Proteome of wild-type Leishmania donovani promastigotes in culture [1-280 of 5614]

Whole-cell lysates were prepared from a drug-sensitive, clonal wild-type line of Leishmania donovani grown as promastigotes at 28 °C. Promastigotes are the flagellated, insect-stage form of the parasite that causes visceral leishmaniasis. This line was the parental clone from which amphotericin B-resistant lines and sterol-pathway knockouts were derived.

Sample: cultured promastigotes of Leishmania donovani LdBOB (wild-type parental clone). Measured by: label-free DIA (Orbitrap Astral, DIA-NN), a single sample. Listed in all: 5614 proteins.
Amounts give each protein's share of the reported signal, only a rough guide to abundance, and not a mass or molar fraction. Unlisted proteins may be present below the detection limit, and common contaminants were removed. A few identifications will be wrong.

* CGC20_37975 Elongation factor 1-alpha [Q95VF2] [28000 ppm]
* CGC20_17425 Tubulin alpha chain [A0A3S5H6N2] [19000 ppm]
* CGC21_31700 10 kDa heat shock protein, putative [A0A3S7WZQ9] [14000 ppm]
* CGC20_12680 Heat shock 70-related protein 1, mitochondrial, putative [A0A3Q8IQX0] [10000 ppm]
* LDBPK_081290 Tubulin beta chain [E9B9L9] [8700 ppm]
* CGC20_7835 Histone H2B [Q4JHM7] [7400 ppm]
* LDBPK_330350 Heat shock protein 83-1 [E9BPW4] [7100 ppm]
* CGC20_0940 Histone H4 [A0A0R4J9E1] [6300 ppm]
* CGC20_34850 Nucleoside diphosphate kinase [A0A3S7X5X3] [5300 ppm]
* CGC20_28900 Chaperonin GroL [A0A504X2S4] [4900 ppm]
* CGC21_23385 Core histone H2A/H2B/H3/H4 family protein [A0A3Q8IC67] [4900 ppm]
* CGC20_29810 Elongation factor 2 [A0A3Q8IIX7] [4800 ppm]
* CGC20_4560 Probable eukaryotic initiation factor 4A [A0A3S5H4X0] [4800 ppm]
* CGC20_0740 Small ribosomal subunit protein eS1 [E9BRS2] [4700 ppm]
* LDBPK_365240 40S ribosomal protein SA, putative [E9BUN2] [4700 ppm]
* LDBPK_070550 60S ribosomal protein L7a [E9B949] [4600 ppm]
* CGC21_8540 Peptidyl-prolyl cis-trans isomerase [E9BHJ8] [4600 ppm]
* CGC20_3125 Ubiquitin-ribosomal protein eL40 fusion protein [A0A3Q8ISR1] [4600 ppm]
* CGC20_9400 60S ribosomal protein L10, putative [A0A3S5H5C4] [4400 ppm]
* CGC21_1410 thioredoxin-dependent peroxiredoxin [E9BCF2] [4400 ppm]
* LDBPK_320460 40S ribosomal protein S2 [A0A3S7X558] [4300 ppm]
* CGC20_25535 Ribosomal protein L1a, putative [A0A3S5H7L0] [4300 ppm]
* LDBPK_340870 Elongation factor 1-beta [A0A3S5H7W1] [4200 ppm]
* LDBPK_330960 40S ribosomal protein S3 [E9BQ25] [4100 ppm]
* LDBPK_131120 40S ribosomal protein S4 [A0A3Q8I8K3] [4100 ppm]
* LDBPK_302480 Heat shock 70-related protein 1, mitochondrial, putative [E9BLZ1] [4100 ppm]
* CGC20_33720 RNA binding protein, putative [A0A3Q8IT45] [4000 ppm]
* CGC20_12155 IgE-dependent histamine-releasing factor, putative [A0A3S7WYJ2] [3900 ppm]
* CGC20_1155 40S ribosomal protein S9, putative [A0A3S5H5Z2] [3900 ppm]
* CGC20_12715 Antigen LACK [Q76LS6] [3900 ppm]
* LDBPK_292570 60S ribosomal protein L13, putative [E9BL54] [3900 ppm]
* LDBPK_365350 40S ribosomal protein SA, putative [E9BUP3] [3800 ppm]
* CGC20_26860 Eukaryotic translation initiation factor 5A [E9BHH8] [3700 ppm]
* LDBPK_260160 60S ribosomal protein L7, putative [E9BI29] [3600 ppm]
* CGC21_16660 40S ribosomal protein S8 [A0A3Q8ID68] [3600 ppm]
* CGC20_9220 ADP/ATP translocase [A0A3Q8IB56] [3500 ppm]
* LDBPK_091020 Elongation factor-1 gamma [E9B9Y8] [3500 ppm]
* CGC20_21340 Ribosomal protein L35Ae family protein [A0A3Q8II82] [3500 ppm]
* LDBPK_360990 40S ribosomal protein S18, putative [E9BTF9] [3500 ppm]
* CGC20_13585 40S ribosomal protein S14 [A0A3S7X1E9] [3500 ppm]
* CGC20_4385 40S ribosomal protein S7 [A0A3S7WNJ7] [3500 ppm]
* CGC20_9130 40S ribosomal protein S13, putative [A0A3S7X790] [3400 ppm]
* LDBPK_330770 60S ribosomal protein L6, putative [E9BQ06] [3400 ppm]
* CGC20_22350 Histone H2A [Q4JHM8] [3300 ppm]
* CGC21_5870 60S ribosomal protein L18a [A0A3Q8II03] [3300 ppm]
* CGC21_36480 S-adenosylmethionine synthase [A0A504XE88] [3200 ppm]
* CGC20_27670 60S ribosomal protein L18, putative [A0A3S7XBN1] [3200 ppm]
* CGC20_20065 60S ribosomal protein L23a, putative [E9B8R9] [3100 ppm]
* LDBPK_363930 Large ribosomal subunit protein eL34 [A0A3Q8IHK2] [3000 ppm]
* LDBPK_353330 60S ribosomal subunit protein L31, putative [E9BSK4] [3000 ppm]
* CGC20_2335 40S ribosomal protein S25 [E9BHM6] [2900 ppm]
* CGC20_28895 Chaperonin GroL [A0A3Q8IVZ2] [2900 ppm]
* CGC20_27950 Adenosylhomocysteinase [A0A3S7XBG7] [2900 ppm]
* LDBPK_351440 60S ribosomal protein L2, putative [E9BS20] [2800 ppm]
* CGC20_34735 Ribosomal L27e family protein [E9BP34] [2800 ppm]
* CGC20_17395 Alba family protein [A0A3Q8I9F4] [2700 ppm]
* CGC20_12800 40S ribosomal protein S17, putative [E9BJZ5] [2700 ppm]
* CGC20_0095 60S ribosomal protein L5, putative [A0A3Q8IJC5] [2600 ppm]
* CGC20_38330 phosphopyruvate hydratase [A0A3S7WT45] [2600 ppm]
* CGC21_7695 CS domain family protein [E9BSX3] [2600 ppm]
* CGC20_0090 Ribosomal protein L15 [E9BMB4] [2500 ppm]
* CGC20_20775 60S ribosomal protein L21, putative [A0A3Q8ICH0] [2500 ppm]
* LDBPK_361040 40S ribosomal protein S10, putative [A0A3Q8IQL3] [2500 ppm]
* CGC20_4945 40S ribosomal protein S16, putative [E9BI96] [2500 ppm]
* CGC20_5605 60S ribosomal protein L35, putative [E9BIP6] [2500 ppm]
* CGC20_14840 60S ribosomal protein L27A/L29, putative [A0A3Q8IGI9] [2500 ppm]
* LDBPK_242140 60S ribosomal protein L26, putative [E9BH76] [2400 ppm]
* LDBPK_250510 RNA-binding protein, putative, UPB1 [A0A3Q8ID53] [2400 ppm]
* CGC20_28470 40S ribosomal protein S24 [A0A3Q8IKW0] [2400 ppm]
* CGC20_13545 Ribosomal protein S10 [E9BJI2] [2400 ppm]
* LDBPK_221370 40S ribosomal protein L14, putative [E9BG02] [2400 ppm]
* LDBPK_060010 Histone H4 [A0A3S7WPA9] [2300 ppm]
* CGC21_36200 Glyceraldehyde-3-phosphate dehydrogenase [E9BM42] [2300 ppm]
* CGC20_0085 60S ribosomal protein L36, Putative [A0A3Q8IDW6] [2300 ppm]
* CGC20_31100 Large ribosomal subunit protein eL28 [A0A3Q8I959] [2300 ppm]
* CGC21_12970 Fructose-bisphosphate aldolase [A0A3Q8IFX2] [2300 ppm]
* LDBPK_342620 40S ribosomal protein S19 protein, putative [E9BR60] [2200 ppm]
* CGC20_18560 thioredoxin-dependent peroxiredoxin [A0A3Q8IFP4] [2200 ppm]
* CGC20_38485 Calpain-like cysteine peptidase, putative [E9BBX4] [2200 ppm]
* CGC20_14830 60S ribosomal protein L23, putative [A0A3Q8IIA7] [2200 ppm]
* CGC20_11495 60S ribosomal protein L17, putative [A0A3S7WY02] [2100 ppm]
* CGC21_33855 Phosphotransferase [E9BF15] [2100 ppm]
* CGC20_32680 60S acidic ribosomal protein P0 [A0A3Q8IDC2] [2100 ppm]
* FeSODB1 Superoxide dismutase [Q71S88] [2100 ppm]
* CGC20_36050 Isocitrate dehydrogenase [A0A3Q8IC24] [2000 ppm]
* LDBPK_303780 60S acidic ribosomal protein P2, putative [E9BMC1] [2000 ppm]
* LDBPK_140670 Elongation of fatty acids protein [A0A3S5H6R7] [1900 ppm]
* LDBPK_352260 Kinetoplastid membrane protein-11 [E9BS96] [1900 ppm]
* CGC20_17345 40S ribosomal protein S12 [A0A3S5H6N5] [1900 ppm]
* LDBPK_261960 Hypothetical_protein_conserved [E9BIK7] [1900 ppm]
* LDBPK_151070 NAD-specific glutamate dehydrogenase [E9BCE5] [1900 ppm]
* LDBPK_091300 DNA2/NAM7 helicase helicase domain-containing protein [E9BA15] [1900 ppm]
* CGC20_5105 Heat shock 70-related protein 1, mitochondrial, putative [A0A3S7WZX1] [1800 ppm]
* LDBPK_201350 Calpain-like cysteine peptidase, putative [E9BET4] [1800 ppm]
* CGC20_15985 40S ribosomal protein S23, putative [E9BFB6] [1800 ppm]
* CGC20_28430 Succinate--CoA ligase [A0A3S7XB31] [1800 ppm]
* LDBPK_320410 Probable eukaryotic initiation factor 4A [A0A3Q8IF94] [1800 ppm]
* CGC20_24350 ATP synthase subunit alpha, mitochondrial [A0A3S5H5I2] [1800 ppm]
* CGC20_18380 Alcohol dehydrogenase GroES-like domain family protein [A0A3Q8IEG7] [1700 ppm]
* LDBPK_181350 Heat shock protein 110, putative [E9BDW6] [1700 ppm]
* CGC21_11165 Aldo/keto reductase family protein [A0A3Q8IFG1] [1700 ppm]
* CGC20_15980 60S ribosomal protein L9, putative [A0A3S7WWL2] [1700 ppm]
* CGC20_28025 Nascent polypeptide-associated complex subunit beta [A0A3S7XBD2] [1700 ppm]
* CGC20_0025 60S ribosomal protein L32 [A0A3S7X954] [1700 ppm]
* CGC20_26285 2,4-dihydroxyhept-2-ene-1,7-dioic acid aldolase, putative [A0A3S7WZB1] [1700 ppm]
* CGC21_4500 AhpC/TSA family/Thioredoxin-like, putative [A0A3S5H6Q8] [1700 ppm]
* CGC20_14885 Gim5A protein, putative [A0A3Q8IVG4] [1700 ppm]
* CGC20_4030 Amino acid permease, putative [E9BMF8] [1700 ppm]
* CGC21_9695 Dipeptidyl peptidase 3 [A0A3S7WP65] [1700 ppm]
* CGC20_37465 Histone H2B [A0A3S7WUK6] [1600 ppm]
* CGC21_7535 Polyadenylate-binding protein [A0A3Q8IMW2] [1600 ppm]
* CGC21_23120 Multifunctional fusion protein [A0A451EJM4] [1600 ppm]
* CGC20_26690 Aldehyde dehydrogenase family protein [A0A3S7WZ18] [1600 ppm]
* CGC20_32470 phosphoenolpyruvate carboxykinase (ATP) [A0A3S7X0U3] [1600 ppm]
* CGC21_9640 S-methyl-5'-thioadenosine phosphorylase [A0A3S5H5K5] [1600 ppm]
* CGC20_8040 Calmodulin [B1PSN3] [1600 ppm]
* CGC20_26380 3-oxo-5-alpha-steroid 4-dehydrogenase family protein [A0A3Q8INK5] [1500 ppm]
* CGC20_15575 RNA recognition motif family protein [A0A3Q8IF50] [1500 ppm]
* CGC20_25145 40S ribosomal protein S15A, putative [E9BAV6] [1500 ppm]
* CGC20_12870 Dihydrolipoamide acetyltransferase component of pyruvate dehydrogenase complex [A0A3Q8IGX8] [1500 ppm]
* CGC20_26220 Succinate--CoA ligase [A0A3Q8IFF5] [1500 ppm]
* CGC21_6035 Aldose 1-epimerase family protein [E9BRX5] [1400 ppm]
* RAN GTP-binding nuclear protein [B1A5Z4] [1400 ppm]
* CGC20_9630 Actin [C6KJC7] [1400 ppm]
* CGC20_2745 ADP-ribosylation factor [A0A3S7X4X3] [1300 ppm]
* LDBPK_211820 RNA helicase [E9BFG8] [1300 ppm]
* CGC20_15690 60S ribosomal protein L11 (L5, L16) [A0A3S5H5A8] [1300 ppm]
* LDBPK_281310 Glucose-regulated protein 78, putative [A0A3S7X1F5] [1300 ppm]
* CGC20_13810 40S ribosomal protein S26 [E9BK95] [1300 ppm]
* LDBPK_363550 60S ribosomal protein L29 [E9BU64] [1300 ppm]
* CGC21_1055 14-3-3 family protein [A0A3S7WRH0] [1300 ppm]
* CGC20_2845 Calreticulin [A0A504X2U7] [1300 ppm]
* LDBPK_353150 Probable eukaryotic initiation factor 4A [E9BSI5] [1200 ppm]
* CGC20_21265 Alba family protein [A0A3S7X842] [1200 ppm]
* CGC20_15095 Cys/Met metabolism PLP-dependent enzyme family protein [A0A3S7X9N0] [1200 ppm]
* FeSODA Superoxide dismutase [Q71S86] [1200 ppm]
* CGC20_19235 Flagellum targeting protein kharon1, putative [A0A3Q8IL75] [1200 ppm]
* CGC21_32100 Peptidase M3 family protein [E9BIG7] [1200 ppm]
* LDBPK_181510 Plasma membrane ATPase [E9BDY2] [1200 ppm]
* LDBPK_332520 Heat shock protein, putative [E9BPJ0] [1200 ppm]
* LDBPK_242200 3-hydroxy-3-methylglutaryl-CoA synthase, putative [E9BH82] [1200 ppm]
* LDBPK_303080 Eukaryotic translation initiation factor 3 subunit 7-like protein [A0A3S7X3V2] [1200 ppm]
* CGC20_31430 Calpain-like cysteine peptidase, putative [A0A3Q8IDP8] [1200 ppm]
* LDBPK_261590 Proline dehydrogenase [A0A3Q8IFX0] [1100 ppm]
* LDBPK_340010 Short chain dehydrogenase/Enoyl-(Acyl carrier protein) reductase, putative [A0A3S7X793] [1100 ppm]
* CGC21_3280 Aconitate hydratase [E9BDN2] [1100 ppm]
* CGC21_29725 Phosphoglycerate kinase [A0A3Q8IAF1] [1100 ppm]
* CGC21_16655 Transketolase [A0A3S5H7D7] [1100 ppm]
* CGC21_34655 60S ribosomal protein L32 [A0A3Q8IBA2] [1100 ppm]
* LDBPK_280900 RNA binding protein rbp16, putative [A0A3S7X1B7] [1100 ppm]
* CGC20_4445 AMP-binding enzyme family protein [A0A504XVL2] [1100 ppm]
* asat Aminotransferase class I and II family protein [Q2PD89] [1100 ppm]
* CGC21_11630 H(+)-exporting diphosphatase [A0A3Q8IEU2] [1100 ppm]
* LDBPK_190150 Aminopeptidase, putative [A0A3Q8IBA7] [1100 ppm]
* LDBPK_220180 Uncharacterized protein [E9BFN7] [1100 ppm]
* CGC20_29875 Stress-inducible protein STI1 homolog [A0A504XIH4] [1100 ppm]
* LDBPK_210490 NTF2 domain-containing protein [E9BF34] [1100 ppm]
* LDBPK_251210 ATP synthase subunit beta [A0A3Q8IFA8] [1100 ppm]
* LDBPK_030960 Elongation initiation factor 2 alpha subunit, putative [E9B7W6] [1100 ppm]
* CGC21_31080 Ras family protein [E9BIZ5] [1100 ppm]
* CGC21_13965 14-3-3 family protein [A0A3S7XB66] [1100 ppm]
* CGC21_22635 Glycosomal membrane protein, putative [A0A3S7X1W3] [1100 ppm]
* LDBPK_161510 Paraflagellar rod protein 1D, putative [A0A3Q8IAP5] [1100 ppm]
* LDBPK_110640 Aminopeptidase, putative [E9BAQ2] [1100 ppm]
* CGC20_22930 Stress-induced protein 1 [Q4JHN0] [1100 ppm]
* LDBPK_261610 40S ribosomal protein S33, putative [E9BIH3] [1100 ppm]
* LDBPK_320890 Hypothetical_protein_conserved [A0A3Q8IFS5] [1000 ppm]
* CGC20_0820 60S ribosomal protein L30 [A0A3Q8IET6] [1000 ppm]
* CGC20_20290 Peptidyl-prolyl cis-trans isomerase [A0A3S5H5N2] [1000 ppm]
* LDBPK_044360 D-isomer specific 2-hydroxyacid dehydrogenase NAD-binding domain-containing protein [E9BRN4] [1000 ppm]
* LDBPK_040770 Nascent polypeptide associated complex subunit-like protein, copy 1 [E9B842] [1000 ppm]
* CGC20_16100 Alanine--tRNA ligase [A0A3Q8ICG8] [1000 ppm]
* CGC21_37320 Carboxypeptidase Taq (M32) metallopeptidase family protein [A0A3Q8IU74] [1000 ppm]
* CGC21_13015 AAA ATPase, CDC48 subfamily protein [A0A3Q8IQP5] [1000 ppm]
* pfk ATP-dependent 6-phosphofructokinase [A0A3S7X2Y4] [1000 ppm]
* CGC20_37120 Voltage-dependent anion-selective channel, putative [A0A3S5H503] [990 ppm]
* LDBPK_080570 Eukaryotic translation initiation factor 2 beta subunit, putative [E9B9G2] [990 ppm]
* CGC21_34315 T-complex protein 1 subunit delta [A0A3S7WWK8] [980 ppm]
* CGC20_32150 DnaJ domain family protein [A0A3S7X139] [980 ppm]
* CGC21_5625 Pyruvate kinase [E9BT59] [980 ppm]
* LDBPK_190090 Fibrillarin, putative [E9BE05] [970 ppm]
* CGC20_25160 Paraflagellar rod family protein [A0A3Q8IEH2] [960 ppm]
* LDBPK_331730 Peptidyl-prolyl cis-trans isomerase [E9BQA4] [960 ppm]
* CGC20_25500 Thioredoxin-like family protein [A0A3Q8IED6] [950 ppm]
* CGC21_17275 propanoyl-CoA C-acyltransferase [A0A3S7WXL6] [950 ppm]
* LDBPK_212190 60S ribosomal protein L37a [E9BFK4] [940 ppm]
* CGC20_36000 Nucleolar protein 56 [A0A3S5H6F4] [920 ppm]
* LDBPK_303130 RNA-binding protein 42 (RNA-binding motif protein 42) [E9BM56] [920 ppm]
* CGC21_8920 Pyruvate dehydrogenase E1 component subunit beta [A0A3S7WZ91] [920 ppm]
* CGC21_28330 Nodulin-like family protein [A0A3Q8IIT5] [920 ppm]
* LDBPK_361490 Translation elongation factor 1-beta, putative [E9BTK8] [920 ppm]
* CGC20_22595 La RNA binding protein, putative [A0A3Q8IB28] [910 ppm]
* CGC21_12470 Eukaryotic translation initiation factor 3 subunit L [A0A3Q8IIN0] [900 ppm]
* CGC21_35050 aspartate--tRNA ligase [A0A3Q8IHQ2] [890 ppm]
* CGC21_3585 Uncharacterized protein [A0A3Q8IDU4] [890 ppm]
* CGC21_19235 malate dehydrogenase [E9BE66] [890 ppm]
* LDBPK_221310 I/6 autoantigen-like protein [E9BFZ6] [890 ppm]
* CGC20_18615 Protein disulfide-isomerase [A0A3Q8IS34] [890 ppm]
* CGC20_0765 Probable eukaryotic initiation factor 4A [A0A3Q8IEU7] [890 ppm]
* CGC20_35035 Dihydrolipoyl dehydrogenase [A0A3Q8ITM5] [890 ppm]
* CGC20_25815 ADF/Cofilin [A0A3S7X2A7] [880 ppm]
* LDBPK_110630 Aminopeptidase, putative [E9BAQ1] [880 ppm]
* CGC21_25425 Malate dehydrogenase [E9BQH1] [860 ppm]
* LDBPK_260120 adenine phosphoribosyltransferase [E9BI25] [860 ppm]
* LDBPK_220310 40S ribosomal protein S15, putative [E9BFQ0] [860 ppm]
* CGC21_33705 T-complex protein 1 subunit zeta [E9BBL4] [860 ppm]
* CGC21_15580 Glucose transporter, lmgt1 [E9BV12] [850 ppm]
* LDBPK_191150 Uncharacterized protein [E9BEA7] [850 ppm]
* LDBPK_191590 Inosine-5'-monophosphate dehydrogenase [A0A3Q8IBE3] [840 ppm]
* CGC20_31675 Vesicle-fusing ATPase [A0A504XRH1] [840 ppm]
* CGC20_25685 CPC cysteine peptidase, Clan CA, family C1, Cathepsin B-like [Q9GQM5] [830 ppm]
* CGC20_9730 H1 histone-like protein [A0A3Q8IH60] [830 ppm]
* CGC21_14470 Oxidoreductase, putative [A0A3Q8IRG0] [820 ppm]
* CGC20_35015 T-complex protein 1 subunit alpha [A0A3Q8IJL9] [820 ppm]
* LDBPK_060370 glutamine synthetase [E9B8P8] [810 ppm]
* LDBPK_365870 isoleucine--tRNA ligase [E9BUU4] [810 ppm]
* LDBPK_071020 Splicing factor ptsr1-like protein [E9B993] [800 ppm]
* CGC20_36310 Eukaryotic translation initiation factor 1A, putative [A0A3S5H6W6] [800 ppm]
* CGC20_0360 E2 ubiquitin-conjugating enzyme [A0A3Q8II46] [790 ppm]
* CGC20_37435 Eukaryotic translation initiation factor eIF2A family protein [A0A3S7WUM3] [790 ppm]
* CGC20_27965 Eukaryotic translation initiation factor 3 subunit I [A0A3S7XBB2] [780 ppm]
* LDBPK_161220 60S ribosomal protein L39, putative [E9BCX6] [780 ppm]
* CGC21_5345 Dehydrogenase E1 component family protein [A0A3Q8IB83] [780 ppm]
* CGC20_34900 Leucine Rich repeats (2 copies) family protein [A0A504XHY0] [780 ppm]
* CGC21_20705 COP9 signalosome, subunit CSN8 family protein [A0A3Q8IGV2] [770 ppm]
* ARL-3A ADP ribosylation factor 3, putative [Q9N6B0] [770 ppm]
* LDBPK_290790 Heat shock protein 90, putative [E9BKM5] [760 ppm]
* LDBPK_332070 Ribosomal protein L37 [A0A3Q8IHK7] [760 ppm]
* CGC21_7830 peptidylprolyl isomerase [A0A3Q8IIG9] [760 ppm]
* LDBPK_231460 T-complex protein 1 subunit gamma [A0A3S5H7C3] [750 ppm]
* CGC21_12120 Calpain cysteine protease family protein [E9BMG9] [750 ppm]
* CGC21_4760 Elongation of fatty acids protein [A0A3S5H6R8] [750 ppm]
* CGC20_19020 Chaperone protein DNAj, putative [A0A3S7XC21] [740 ppm]
* CGC21_28135 protein-disulfide reductase [A0A3S7X2H1] [740 ppm]
* LDBPK_367320 Eukaryotic translation initiation factor 3 subunit 8, putative [E9BV88] [740 ppm]
* CGC20_11840 Triosephosphate isomerase [A0A3Q8IMM9] [740 ppm]
* CGC20_33865 T-complex protein 1 subunit epsilon [A0A3S7X5D6] [740 ppm]
* LDBPK_091130 Eukaryotic translation initiation factor 2 subunit, putative [E9B9Z9] [740 ppm]
* CGC20_32745 CCT-beta [A0A3S7X0N9] [740 ppm]
* LDBPK_141540 C2 domain-containing protein [E9BC36] [730 ppm]
* CGC20_24385 Hypothetical_protein_conserved [A0A3S5H5H8] [730 ppm]
* LDBPK_365330 Uncharacterized protein [E9BUP1] [730 ppm]
* CGC20_12865 Vacuolar proton pump subunit B [A0A3Q8IE37] [720 ppm]
* CGC20_21215 RNA binding protein, putative [A0A3S7X829] [720 ppm]
* CGC21_24350 60S ribosomal protein L19, putative [E9B8Q2] [720 ppm]
* CGC21_9410 Trypanothione reductase [A0A3S7WP12] [720 ppm]
* LDBPK_300760 GrpE protein homolog [A0A3Q8IJ81] [720 ppm]
* LDBPK_240780 Malic enzyme [E9BGU0] [710 ppm]
* CGC21_27035 H(+)-transporting two-sector ATPase [E9BRE4] [710 ppm]
* LDBPK_351030 non-specific serine/threonine protein kinase [A0A3Q8IJ66] [710 ppm]
* PDI Protein disulfide isomerase [Q8I7Z7] [710 ppm]
* CGC20_8565 peptidylprolyl isomerase [A0A504X156] [710 ppm]
* LDBPK_040570 Spermidine synthase [E9B822] [700 ppm]
* LDBPK_362790 Dihydrolipoamide acetyltransferase component of pyruvate dehydrogenase complex [E9BTY8] [700 ppm]
* CGC21_8470 Protein phosphatase 2C family protein [E9BHI2] [700 ppm]
* CGC20_30055 Ribonucleoprotein p18, mitochondrial, putative [A0A3S7WTC4] [690 ppm]
* LDBPK_250080 Poly(A)-binding protein, putative [E9BHB2] [690 ppm]
* LDBPK_230580 Acetyl-coenzyme A synthetase [E9BG78] [690 ppm]
* CGC20_0335 Insulinase (Peptidase M16) family protein [A0A3S7X938] [680 ppm]
* CGC21_11120 3,2-trans-enoyl-CoA isomerase, mitochondrial, putative [E9BN03] [680 ppm]
* CGC20_30030 Lysine--tRNA ligase [A0A504XJT3] [680 ppm]
* CGC21_34675 Centromere/microtubule binding protein cbf5, putative [A0A3S5H7A3] [670 ppm]
* CGC21_30810 arginine--tRNA ligase [A0A3Q8IED7] [670 ppm]
* CGC21_27490 alanine transaminase [A0A3Q8I9A2] [670 ppm]
* LDBPK_354790 Glycine cleavage system H protein [A0A3S7X9Z7] [670 ppm]
* LDBPK_141450 inositol-3-phosphate synthase [E9BC27] [670 ppm]
* CGC21_25085 Orotidine 5'-phosphate decarboxylase [H9ABT8] [670 ppm]
* CGC20_16635 Acetyltransferase (GNAT) family protein [A0A3S7WWZ5] [660 ppm]
* LDBPK_070130 RNA helicase [E9B909] [660 ppm]
* LDBPK_341620 P25-alpha family protein [E9BQW3] [660 ppm]
* LDBPK_360800 Zinc finger protein family member, putative [E9BTD9] [660 ppm]
* LDBPK_220340 40S ribosomal protein S15, putative [E9BFQ3] [650 ppm]
* LDBPK_030240 Ribosomal protein L38, putative [E9B7P2] [650 ppm]
* CGC20_28920 Phosphomannomutase [A0A3S7XAQ9] [650 ppm]
* LDBPK_180700 Citrate synthase [E9BDQ0] [650 ppm]
* CGC20_35400 Mitochondrial carrier family protein [A0A451EJK1] [650 ppm]
* CGC20_32200 Obg-like ATPase 1 [A0A3S7X112] [650 ppm]
* pgi Glucose-6-phosphate isomerase [Q3C164] [650 ppm]
* CGC20_15345 galactokinase [A0A3Q8IF81] [650 ppm]
* CGC20_11340 Glutathione S-transferase, N-terminal domain family protein [A0A3S7X699] [640 ppm]

Translation elongation factor 1-alpha and alpha tubulin lead the list, followed by chaperones (HSP10, mitochondrial HSP70), beta tubulin, core histones, more chaperones (HSP83, chaperonin) and many ribosomal proteins. This is the profile of a fast-growing cell whose subpellicular microtubule cytoskeleton and flagellum are built largely from tubulin.